Title: Chlamydomonas reinhardtii CHLRE_10g458500v5 aspartate kinase

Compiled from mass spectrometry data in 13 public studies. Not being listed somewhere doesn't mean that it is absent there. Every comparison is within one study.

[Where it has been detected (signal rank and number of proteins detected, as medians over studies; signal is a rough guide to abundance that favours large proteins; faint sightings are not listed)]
cultured cells — no. 910 of 2600 (11 studies, middle half 710 to 1200)

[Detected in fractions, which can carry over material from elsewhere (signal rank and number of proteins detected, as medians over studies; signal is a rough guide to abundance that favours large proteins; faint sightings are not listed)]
cilia — no. 240 of 1100 (1 study)

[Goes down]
very low CO2 (24 h) vs high CO2, in wild type — Chlamydomonas reinhardtii CC-4349 cells grown photoautotrophically — 6.4-fold (n=6)
very low CO2 (24 h) vs high CO2, in CP12 deletion mutant — Chlamydomonas reinhardtii CC-4349 cells grown photoautotrophically — 4.2-fold (n=6)

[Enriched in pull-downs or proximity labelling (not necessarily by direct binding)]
uL5c-HA pull-down vs untagged control, both at 25 °C — anti-HA pull-downs of plastid ribosomes (uL5c-HA) from Chlamydomonas reinhardtii CC-1690 cells vs anti-HA pull-downs from Chlamydomonas reinhardtii CC-1690 cells without HA-tagged protein — 12-fold (n=3)
uL5c-HA pull-down vs untagged control, both after 15 min at 40 °C — anti-HA pull-downs of plastid ribosomes (uL5c-HA) from Chlamydomonas reinhardtii CC-1690 cells vs anti-HA pull-downs from Chlamydomonas reinhardtii CC-1690 cells without HA-tagged protein — 12-fold (n=3)
uL5c-HA pull-down vs untagged control, both after 180 min at 40 °C — anti-HA pull-downs of plastid ribosomes (uL5c-HA) from Chlamydomonas reinhardtii CC-1690 cells vs anti-HA pull-downs from Chlamydomonas reinhardtii CC-1690 cells without HA-tagged protein — 45-fold (n=3)